# Mus musculus Mrps7 (Small ribosomal subunit protein uS7m)

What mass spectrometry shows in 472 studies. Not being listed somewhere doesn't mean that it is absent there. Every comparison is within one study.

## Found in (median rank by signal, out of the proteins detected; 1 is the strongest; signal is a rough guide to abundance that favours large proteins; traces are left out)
- colon epithelium (Mus musculus with Citrobacter rodentium) [no. 760 of 6300 (1 study)]
- intestinal crypts [no. 640 of 4100 (1 study)]
- primary neurons [no. 1100 of 9200 (1 study)]
- mini-oocytes [no. 910 of 6000 (1 study)]
- kidney tubules [no. 1100 of 6100 (2 studies, 770 to 1500)]
- liver-recruited macrophages [no. 1100 of 4600 (1 study)]
- cardiomyocytes [no. 1300 of 5800 (2 studies, 800 to 1800)]
- pancreatic cancer cells [no. 1500 of 7100 (1 study)]
- lung adenocarcinoma cells [no. 1400 of 5500 (1 study)]
- Y1 cells [no. 1100 of 3400 (1 study)]
- intestinal epithelial cells [no. 1600 of 7300 (1 study)]
- B16-F10 cells [no. 1600 of 7400 (1 study)]
- hematopoietic progenitor cells [no. 1600 of 6600 (1 study)]
- small cell lung cancer cells [no. 1500 of 5700 (1 study)]
- colon epithelial cells [no. 1400 of 4700 (5 studies, 1200 to 3000)]
- hepatocytes [no. 1400 of 5300 (4 studies, 870 to 3000)]
- LLC cells [no. 1500 of 5500 (1 study)]
- left ventricle [no. 1400 of 4700 (6 studies, 1100 to 2200)]
- intestinal organoids [no. 1400 of 4600 (3 studies, 1300 to 2000)]
- right ventricle [no. 1500 of 4800 (4 studies, 1000 to 2200)]
- skeletal muscle fibers [no. 940 of 1800 (1 study)]
- brown adipose tissue [no. 1500 of 4500 (10 studies, middle half 1300 to 1800)]
- heart left ventricle [no. 1500 of 4200 (5 studies, 1200 to 2100)]
- B16 cells [no. 1700 of 5600 (1 study)]
- lymph node T cells [no. 1900 of 7000 (1 study)]
- gastric epithelial cells [no. 1500 of 4400 (1 study)]
- LM3 cells [no. 1800 of 5800 (1 study)]
- small intestine epithelium [no. 1500 of 4200 (2 studies, 1400 to 1700)]
- immortalized bone marrow-derived macrophages [no. 1700 of 5100 (3 studies, 1100 to 2400)]
- primary myoblasts [no. 1700 of 5000 (2 studies, 1400 to 2100)]
- spinal cord stem cell cultures [no. 1700 of 4900 (1 study)]
- J774A.1 cells [no. 1900 of 5900 (1 study)]
- Neuro-2a cells [no. 1800 of 5200 (4 studies, 640 to 2200)]
- cancer-associated fibroblasts [no. 1800 of 5500 (1 study)]
- mIMCD-3 cells [no. 1800 of 5100 (2 studies, 1400 to 2200)]
- jejunum [no. 2100 of 6700 (2 studies, 1800 to 2400)]
- E0771 cells [no. 2000 of 6000 (1 study)]
- Th2 cells [no. 2200 of 7200 (2 studies, 2100 to 2300)]
- BMA3.1A7 cells [no. 1900 of 5500 (1 study)]
- C2C12 myotubes [no. 1900 of 5300 (2 studies, 1100 to 2700)]
- cardiac outflow tract [no. 2100 of 6200 (1 study)]
- heart [no. 1700 of 3900 (27 studies, middle half 1400 to 2000)]
- BV-2 cells [no. 2100 of 6100 (4 studies, 1700 to 3000)]
- Hepa 1-6 cells [no. 2100 of 6100 (2 studies, 2000 to 2300)]
- blood progenitor cells [no. 2500 of 8300 (1 study)]
- astrocytes [no. 2300 of 6800 (2 studies, 1900 to 2600)]
- pluripotent stem cells [no. 2300 of 7000 (1 study)]
- dentate gyrus [no. 1900 of 4700 (1 study)]
- N9 microglia [no. 2200 of 6300 (1 study)]
- osteoclasts [no. 1600 of 3400 (1 study)]
- kidney [no. 2000 of 5200 (21 studies, middle half 1700 to 2600)]
- diaphragm [no. 2200 of 6100 (1 study)]
- TtT/GF cells [no. 1300 of 2000 (1 study)]
- cortical neurons [no. 2100 of 5500 (5 studies, 2100 to 3600)]
- soleus muscle [no. 2000 of 4900 (4 studies, 1400 to 2300)]
- gastruloids [no. 2000 of 5000 (1 study)]
- T-cell blasts [no. 1900 of 4100 (1 study)]
- colon (Mus musculus with Citrobacter rodentium) [no. 2000 of 4700 (1 study)]
- primary hepatocytes [no. 2000 of 4900 (2 studies)]
- left atrium [no. 2100 of 5300 (2 studies, 1900 to 2300)]
- NSC-34 cells [no. 2300 of 6300 (1 study)]
- kidney medullary cells [no. 1900 of 4200 (1 study)]
- Ba/F3 cells [no. 2100 of 5300 (2 studies, 1900 to 2300)]
- CD8+ T cells [no. 2400 of 6700 (12 studies, middle half 2200 to 3000)]
- spermatogonia [no. 2300 of 5900 (2 studies, 1800 to 2700)]
- cortical neurons (Mus musculus with West Nile virus) [no. 2000 of 4800 (1 study)]
- neuroblastoma tumor [no. 2700 of 8200 (2 studies, 1900 to 3400)]
- cultured hippocampal neurons [no. 2000 of 4400 (1 study)]
- posterior presomitic mesoderm [no. 2600 of 7400 (1 study)]
- ovary [no. 2600 of 7900 (1 study)]
- preCFU-E bone marrow progenitors [no. 2000 of 4400 (1 study)]
- embryonic stem cells [no. 2100 of 4900 (24 studies, middle half 1600 to 2600)]
- intestine [no. 2600 of 7600 (3 studies, 1700 to 3600)]
- CD4+ T cells [no. 2500 of 7100 (7 studies, 2100 to 3500)]
- fibroblasts [no. 2400 of 6400 (2 studies, 2300 to 2500)]
- adipose tissue [no. 2400 of 6500 (1 study)]
- anterior presomitic mesoderm [no. 2600 of 7500 (1 study)]
- hepatoma cells [no. 2800 of 8600 (1 study)]
- C2C12 cells [no. 2400 of 6100 (2 studies, 1800 to 3000)]
- fetal liver HSPCs [no. 1900 of 3800 (1 study)]
- Hoxb8-derived macrophages [no. 2200 of 5100 (2 studies, 2000 to 2300)]
- reprogrammed hepatocytes [no. 1900 of 3800 (1 study)]
- ML-1 cells [no. 2600 of 7000 (1 study)]
- somites [no. 2700 of 7500 (1 study)]
- mixed forebrain culture [no. 1800 of 3300 (1 study)]
- liver [no. 2200 of 5200 (68 studies, middle half 1700 to 2600)]
- RAW264.7 cells [no. 2300 of 5300 (3 studies, 2000 to 2400)]
- right atrium [no. 2300 of 5500 (2 studies, 2200 to 2400)]
- glomerulus [no. 2200 of 5100 (4 studies, 1100 to 3900)]
- Purkinje cells [no. 1600 of 2600 (1 study)]
- heart infarct border zone [no. 1700 of 2900 (1 study)]
- macrophages [no. 2300 of 5500 (2 studies, 2000 to 2700)]
- frontal cortex [no. 2100 of 4200 (1 study)]
- muscle-tendon junction [no. 1900 of 3400 (1 study)]
- MH22a cells [no. 2500 of 6300 (1 study)]
- B cells [no. 2600 of 6800 (2 studies, 1800 to 3500)]
- lung tumor [no. 2300 of 5000 (2 studies, 2200 to 2400)]
- bone marrow inflammatory monocytes [no. 2600 of 6700 (1 study)]
- neural stem cells [no. 2100 of 4000 (3 studies, 2000 to 2900)]
- muscle satellite cells [no. 1700 of 2700 (1 study)]
- embryonic fibroblasts [no. 2600 of 6400 (21 studies, middle half 2400 to 2800)]
- quadriceps muscle [no. 2100 of 4200 (2 studies, 1600 to 2600)]
- round spermatids [no. 2600 of 6100 (2 studies, 1900 to 3300)]
- MEF cells [no. 2400 of 5100 (1 study)]
- activated B cells [no. 2900 of 7800 (2 studies, 2900 to 3000)]
- dorsal root ganglion [no. 3100 of 8800 (2 studies, 2700 to 3600)]
- immortalized macrophages [no. 2400 of 4900 (1 study)]
- epididymal white adipose tissue [no. 2500 of 5500 (2 studies, 2200 to 2800)]
- GT1-7 cells [no. 2200 of 4200 (1 study)]
- NIH-3T3 cells [no. 2500 of 5300 (6 studies, 1700 to 3500)]
- thymus [no. 3100 of 7800 (3 studies, 1300 to 4400)]
- cecum [no. 2200 of 4200 (1 study)]
- Hoxb8-FL cells [no. 1800 of 2600 (1 study)]
- bEnd.3 cells [no. 2600 of 5300 (2 studies, 2400 to 2700)]
- cortical cultures [no. 2300 of 4200 (1 study)]
- IMG microglial cells [no. 3100 of 7700 (2 studies, 2900 to 3300)]
- iKras PDAC cells [no. 2500 of 5100 (1 study)]
- small intestine [no. 2900 of 6900 (1 study)]
- MutuDC cells [no. 2800 of 6400 (1 study)]
- tenocytes [no. 2800 of 6200 (1 study)]
- T cells [no. 3000 of 6800 (2 studies, 2700 to 3200)]
- Pfa1 embryonic fibroblasts [no. 1900 of 2800 (1 study)]
- splenic red pulp macrophages [no. 3000 of 6400 (1 study)]
- Th17 cells [no. 2900 of 6000 (1 study)]
- cultured microglia [no. 3100 of 7000 (1 study)]
- stomach [no. 3300 of 7700 (3 studies, 3200 to 3600)]
- skeletal muscle [no. 2400 of 4200 (6 studies, 1600 to 2800)]
- CLU177 cells [no. 2400 of 4100 (1 study)]
- retinal progenitor cells [no. 2600 of 4700 (1 study)]
- cortico-hippocampal neurons [no. 2400 of 4000 (1 study)]
- 3T3-L1 adipocytes [no. 2100 of 3000 (1 study)]
- tibialis anterior muscle [no. 2100 of 3000 (1 study)]
- gastrocnemius muscle [no. 2600 of 4700 (2 studies, 2500 to 2700)]
- embryo [no. 2900 of 5700 (1 study)]
- muscle stem cells [no. 3000 of 5800 (2 studies, 2800 to 3100)]
- Hoxb8 progenitor cells [no. 2700 of 4800 (1 study)]
- naive CD4+ T cells [no. 2400 of 3800 (1 study)]
- cortical cultures (Mus musculus with Human alphaherpesvirus 1) [no. 2500 of 4100 (1 study)]
- cytotoxic T cells [no. 3200 of 6600 (5 studies, 2100 to 3300)]
- proximal colon [no. 3000 of 5900 (1 study)]
- retina [no. 3100 of 6100 (2 studies, 1800 to 4300)]
- preosteoclasts [no. 2900 of 5600 (1 study)]
- blastocyst [no. 2600 of 4300 (4 studies, 1400 to 2800)]
- large intestine [no. 3400 of 7300 (1 study)]
- spleen [no. 3500 of 7800 (8 studies, middle half 3400 to 4000)]
- hippocampal neurons [no. 3400 of 7300 (2 studies, 2300 to 4500)]
- head [no. 3000 of 5800 (1 study)]
- MIN6 cells [no. 3700 of 8300 (1 study)]
- spermatocytes [no. 3400 of 7000 (1 study)]
- thalamus [no. 3800 of 8800 (1 study)]
- pancreas [no. 3500 of 7400 (2 studies, 2200 to 4800)]
- AML12 cells [no. 2600 of 4100 (3 studies, 1400 to 3100)]
- ileum [no. 3200 of 6100 (1 study)]
- embryo head [no. 3500 of 7400 (1 study)]
- distal colon [no. 3200 of 6000 (1 study)]
- NCU10K cells [no. 2500 of 3600 (1 study)]
- spleen B cells [no. 3200 of 5900 (2 studies, 3000 to 3400)]
- spinal cord neural stem cells [no. 3100 of 5400 (1 study)]
- striatum [no. 3200 of 5700 (3 studies, 2900 to 3700)]
- subcutaneous adipose tissue [no. 3900 of 8700 (1 study)]
- preMegE bone marrow progenitors [no. 2700 of 4200 (1 study)]
- aorta [no. 2900 of 4800 (1 study)]
- full-grown oocytes [no. 2800 of 4200 (1 study)]
- pancreatic islets [no. 3900 of 8500 (2 studies, 3700 to 4100)]
- colon [no. 3800 of 8200 (4 studies, 2600 to 4700)]
- peritoneal macrophages [no. 3500 of 6800 (1 study)]
- bone marrow-derived macrophages [no. 3400 of 6300 (5 studies, 3200 to 4500)]
- activated CD4+ T cells [no. 2900 of 4400 (1 study)]
- bone marrow pro/pre-B cells [no. 2800 of 4200 (1 study)]
- prefrontal cortex [no. 3400 of 6200 (3 studies, 3300 to 4000)]
- γδT17 cells [no. 3400 of 6100 (1 study)]
- hippocampus [no. 3500 of 6300 (12 studies, middle half 3300 to 4100)]
- gonadal white adipocytes [no. 3900 of 7600 (1 study)]
- brain [no. 3600 of 6600 (23 studies, middle half 3100 to 4000)]
- pancreatic cancer organoids [no. 3200 of 5100 (1 study)]
- calvarial osteoblasts [no. 3100 of 4800 (1 study)]
- visceral adipose tissue [no. 4200 of 8700 (1 study)]
- marginal zone B cells [no. 3100 of 4900 (1 study)]
- splenic marginal zone B cells [no. 3100 of 4900 (1 study)]
- cortical astrocytes [no. 3600 of 6500 (1 study)]
- neural retina [no. 3700 of 6200 (2 studies, 3400 to 4000)]
- CGR8 cells [no. 3600 of 6000 (1 study)]
- cerebellum [no. 3900 of 6900 (3 studies, 3900 to 4600)]
- cerebral cortex [no. 3900 of 6700 (6 studies, 1500 to 4500)]
- pelvis [no. 3800 of 6100 (1 study)]
- pancreatic epithelial cells [no. 3600 of 5400 (1 study)]
- microglia [no. 4400 of 8000 (2 studies, 4100 to 4700)]
- testis [no. 4600 of 8400 (3 studies, 3500 to 5200)]
- brain endothelial cells [no. 3700 of 5500 (3 studies, 2300 to 4900)]
- embryonic cerebral cortex [no. 3900 of 6200 (2 studies, 3600 to 4200)]
- skin fibroblasts [no. 3700 of 5400 (1 study)]
- gonadal adipose tissue [no. 4100 of 6400 (1 study)]
- AML cells [no. 3900 of 5600 (1 study)]
- hypothalamus [no. 4300 of 6700 (4 studies, 3200 to 4900)]
- forebrain [no. 4600 of 7600 (1 study)]
- femur [no. 4200 of 6200 (1 study)]
- paw skin [no. 4400 of 6900 (2 studies, 4300 to 4500)]
- bone marrow [no. 4600 of 7600 (2 studies, 4200 to 5100)]
- forearm bone [no. 4300 of 6400 (1 study)]
- glomeruli [no. 5500 of 9700 (1 study)]
- lung [no. 5100 of 7900 (5 studies, 1500 to 5800)]
- kidney glomerulus [no. 5700 of 8800 (1 study)]

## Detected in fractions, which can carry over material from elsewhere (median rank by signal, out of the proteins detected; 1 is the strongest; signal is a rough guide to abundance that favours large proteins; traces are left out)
- brown adipose tissue, mitochondria [no. 560 of 4300 (1 study)]
- mesothelial cells, membranes [no. 780 of 6000 (1 study)]
- heart, mitochondria [no. 470 of 2100 (2 studies, 260 to 670)]
- kidney, nuclear extract [no. 970 of 7200 (1 study)]
- small intestinal epithelial cells, membranes [no. 920 of 6400 (1 study)]
- neocortex, 80S ribosomes [no. 570 of 2200 (1 study)]
- hippocampus, synaptosomes [no. 950 of 5300 (2 studies, 660 to 1200)]
- cerebral cortex, synaptosomes [no. 1200 of 8100 (1 study)]
- liver, nuclear extract [no. 1200 of 6500 (1 study)]
- brown adipocytes, mitochondria [no. 890 of 3200 (1 study)]
- hepatic stellate cells, membranes [no. 1200 of 3900 (1 study)]
- C2C12 cells, cytoplasm [no. 1600 of 6900 (1 study)]
- embryonic stem cells, nucleus [no. 1600 of 6700 (1 study)]
- bone marrow, membranes [no. 1900 of 8500 (1 study)]

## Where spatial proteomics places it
- mitochondrion [cortical neurons, primary neurons, liver, E14TG2a cells, RAW264.7 cells]

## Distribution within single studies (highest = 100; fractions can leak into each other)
- left ventricle 100, right ventricle 76, left atrium 55, right atrium 42
- kidney 100, thymus 34, lung 27, spleen 18
- blastocyst 100, 8-cell embryo 30, morula 29, 4-cell embryo 20, down to MII oocytes 14
- BV-2 cells 100, cultured microglia 39, microglia 9
- kidney 100, liver 86, brain 49
- dorsal root ganglion 100, dorsal spinal cord 74, paw skin 38, sciatic nerve 31
- fractions of 4T1 cells: motile vesicles 100, blebbisomes 69, 2800 g pellet 18, large extracellular vesicles 5

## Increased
- primary B cells from mouse lymph nodes, activated in culture | LPS + IL-4 stimulation vs naive | 2.2x (n=3)
- primary B cells from mouse lymph nodes | activated vs naive | 2.5x (n=3)
- CD19+ B cells sorted from lymph nodes of adult C57BL/6 mice | LPS and IL-4 (24 h) vs naive | 2.2x (n=3)
- B cells purified from lymph nodes of adult C57BL/6 mice | anti-CD40 (40 h) vs naive | 1.5x (n=3)
- B cells purified from lymph nodes of adult C57BL/6 mice | anti-CD40 + IL-4 (40 h) vs naive | 2.3x (n=3)
- B cells purified from lymph nodes of adult C57BL/6 mice | anti-IgM (40 h) vs naive | 2.5x (n=3)
- B cells purified from lymph nodes of adult C57BL/6 mice | anti-IgM + anti-CD40 (40 h) vs naive | 2.8x (n=3); this study has 2 more such comparisons
- Ly6C-high CD11b-low monocytes (homeostatic osteoclast precursors) sorted from bone marrow of mice | chronic inflammation vs control, in CD11b-low precursors | 1.6x (n=4)
- brown adipose tissue of mice | 12 weeks high-fat diet vs chow diet, in wild type | 2.1x (n=4)
- primary CD4+ T cells from mice transduced with an empty vector | CD3/CD28 activation for 48 h vs non-stimulated, empty vector | 1.7x (n=4)
- CD8+ T cells from wild-type mice | CD3/CD28 stimulation for 48 h vs not stimulated, Foxk1 knockout | 2.2x (n=4)
- mouse embryonic fibroblasts and early iPSC colonies during reprogramming with Yamanaka factors | CYLD-deficient vs wild-type, day 4 of reprogramming | 1.6x (n=3)
- immortalized mouse embryonic fibroblasts | Lonp1 siRNA knockdown (48 h) vs non-targeting siRNA | 2x (n=3)
- immortalized mouse embryonic fibroblasts | Clpp knockout plus Lonp1 knockdown vs control | 1.8x (n=3)
- gastrocnemius muscle of adult male mice | COX10 knockout vs wild type | 3.8x (n=3)
- Percoll-purified mitochondria from hearts of mice | Mterf4 knockout vs control | 3.1x (n=4)
- Percoll-purified mitochondria from hearts of mice | Lrpprc knockout vs control | 1.9x (n=3)
- Percoll-purified mitochondria from hearts of mice | Lrpprc knockout vs control at 7 weeks of age | 1.6x (n=4)
- left ventricular heart tissue of mice with cardiomyocyte-selective Rhot1/2 deletion or controls | cardiomyocyte Rhot1/2 knockout vs control, at 4 weeks of age | 1.6x (n=6)
- mouse HL-1 cardiomyocyte cells | hypoxia (10% O2) 48 h vs normoxia | 4.2x (n=3)
- cultured mouse keratinocytes co-cultured with dermal fibroblasts | Foxn1 overexpression vs GFP control, both in hypoxia | 1.7x
- kidney of C57BL/6J mice | 4 weeks vs 1 week of age | 1.6x (n=10)
- mitochondria isolated from liver of adult C3H/HeJ mice | DEN-induced tumor vs saline-treated liver | 1.5x (n=8)
- liver of mice | liver-specific Lonp1 knockout vs wild type | 3.6x (n=3)
- liver of mice | long-acting glucagon analogue vs vehicle, chow diet | 1.9x (n=4)
- oocyte-like cells (mini-oocytes) induced in culture from mouse embryonic stem cells vs fully grown oocytes collected from ovaries of mice | 4F mini-oocytes (day 21) vs in vivo fully grown oocytes | 9.7x (n=3)
- oocyte-like cells (mini-oocytes) induced in culture from mouse embryonic stem cells vs fully grown oocytes collected from ovaries of mice | 8F mini-oocytes (day 21) vs in vivo fully grown oocytes | 10x (n=3)
- naive CD4+ T cells purified from spleens of mice | 24 h activation with anti-CD3/CD28 vs resting, young mice | 2.3x (n=3)
- sorted male germ cells from mouse testis | zygotene vs leptotene spermatocytes | 1.8x (n=3)
- subcutaneous white adipose tissue of male C57BL/6J mice | cold (5 °C) vs thermoneutral (30 °C), 3 weeks | 3.4x (n=5)
- white adipose tissue of mice | 5% protein vs 20% protein diet, both high-carbohydrate, wild type | 2.1x (n=4)

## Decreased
- C2C12 mouse myotubes | sorafenib vs DMSO | 1.7x (n=3)
- in vitro activated cytotoxic T lymphocytes from mouse, maintained in IL-2 | Usp30 knockout vs wild type, IL-2 maintained | 4.7x (n=4)
- in vitro activated cytotoxic T lymphocytes from mouse, maintained in IL-2 | Usp30 knockout vs wild type, both restimulated with anti-CD3 for 4.5 h | 5.1x (n=4)
- in vitro activated cytotoxic T lymphocytes from mouse, maintained in IL-2 | Usp30 knockout vs wild type, both restimulated with anti-CD3 for 4.5 h plus cycloheximide | 5.6x (n=4)
- mouse embryonic fibroblasts | 1.5 mM IMT (48 h) vs untreated control | 2.5x (n=4)
- epiblast-like cells differentiated for 48 h from mouse J1 embryonic stem cells vs naive mouse J1 embryonic stem cells cultured in 2i/LIF | epiblast-like cells (48 h differentiation) vs naive embryonic stem cells, both wild type | 3.3x (n=3)
- ultrapure mitochondria isolated from hearts of 11-week-old mice | Ssbp1 knockout vs control | 1.6x (n=5)
- ultrapure mitochondria isolated from hearts of 17-week-old mice | Ssbp1 knockout vs control | 1.3x (n=5)
- heart tissue of mice | heterozygous Chchd10 mutant knock-in vs wild type | 1.5x (n=4)
- Percoll-purified mitochondria from hearts of mice | Polrmt knockout vs control | quantified only in Polrmt control (n=9)
- immortalized bone-marrow-derived macrophages from mice | Pam3CSK4 priming then transfected Kdo2-lipid A vs untreated | quantified only in Untreated (n=3)
- immortalized bone-marrow-derived macrophages from mice | Pam3CSK4 priming then transfected lipid IVa vs untreated | quantified only in Untreated (n=3)
- kidney of adult mice | unilateral ureteral obstruction vs sham operation | 3.9x (n=5)
- liver tissue of adult male C57BL/6N mice on a chow diet | IMT vs vehicle, both on a chow diet | 4.6x (n=3)
- liver tissue of adult male C57BL/6N mice on a high-fat diet | IMT vs vehicle, both on a high-fat diet | 4.6x (n=3)
- ultrapure mitochondria isolated from liver of adult male C57BL/6N mice on a chow diet | IMT vs vehicle, both on a chow diet | 7.9x (n=3)
- ultrapure mitochondria isolated from liver of adult male C57BL/6N mice on a high-fat diet | IMT vs vehicle, both on a high-fat diet | 7.8x (n=3)
- cytoplasmic fraction of livers from 3-month-old C57BL/6 mice | hepatocyte-specific Atg7 knockout vs control | 1.7x
- quiescent primary lung fibroblasts from mice, grown to confluence in culture | 450 mOsm/l medium vs 350 mOsm/l control, both at 37 °C | 1.3x (n=2)
- oocytes isolated from mouse ovaries | postnatal day 10 vs day 5 | 1.7x (n=6)
- oocytes isolated from mouse ovaries | postnatal day 15 vs day 10 | 4.5x (n=6)
- primary hepatocytes isolated from liver of adult male C57BL/6NTac mice and 2D-cultured vs liver of adult male C57BL/6NTac mice | 24 h 2D culture of primary hepatocytes vs whole liver | 2x (n=8)

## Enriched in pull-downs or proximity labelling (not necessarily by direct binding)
- RNA-bound peptides from brain cells of 12-week-old wild-type and R6/2 Huntington's disease model mice | UV cross-linked vs non-cross-linked, R6/2 model | quantified only in HD UV (n=5)
- lysates of differentiated mouse CAD cells | NET RNA probe pull-down vs FLUC RNA probe pull-down | 2.1x (n=4)
- EU-RNA click-chemistry pull-downs from mouse embryonic stem cells | EU-labelled vs no-EU control, 6 h of NANOG degradation | quantified only in EU 6 h (n=3)
- RNA pull-downs from mouse Neuro-2a cells | let-7c pull-down vs negative control RNA pull-down | quantified only in let-7c (n=3)
- RNA pull-downs from mouse Neuro-2a cells | let-7c pull-down vs beads alone | quantified only in let-7c (n=3)
- streptavidin pull-downs of TurboID-biotinylated proteins from mouse N2a neuroblastoma cells stably expressing TurboID, labelled with 50 µM biotin for 30 min | BIN1 isoform 1-TurboID vs cytosolic TurboID proximity labeling | 5x (n=3)
- antibody-guided proximity-labeling pull-downs from mouse RAW264.7 macrophage cells | SSBP1 antibody vs PABPC1 antibody | 3.4x (n=3)

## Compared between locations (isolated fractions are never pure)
- extracellular vesicles from mouse 4T1 breast cancer cells | MoVes vs large EVs | 17x higher (n=3)
- Mus musculus mitochondria | heart vs brown adipose tissue | 2.1x lower (n=5)
- Mus musculus | kidney vs brain | 2x higher (n=2)
- heart tissue of mice | left atrium vs left ventricle | 1.8x lower (n=3)
- Mus musculus | liver vs brain | 1.7x higher (n=2)
- Mus musculus | lung vs kidney | 4.1x lower (n=3)
- Mus musculus nuclear extract | lung vs liver, ZT7 | 2.7x lower (n=3)
- Mus musculus nuclear extract | lung vs liver, ZT10 | 3.9x lower (n=3)
- Mus musculus | preCFU-E vs preMegE, both wild type | 1.8x higher (n=3)
- heart tissue of mice | right atrium vs right ventricle | 1.8x lower (n=3)
- Mus musculus | epithelial cell-enriched fraction vs whole jejunum tissue | 1.6x higher (n=9)
- Mus musculus T-cell blasts | exosomes vs parental cell lysate | 3x lower (n=3)
- Mus musculus | thymus vs spleen | 1.5x higher (n=3)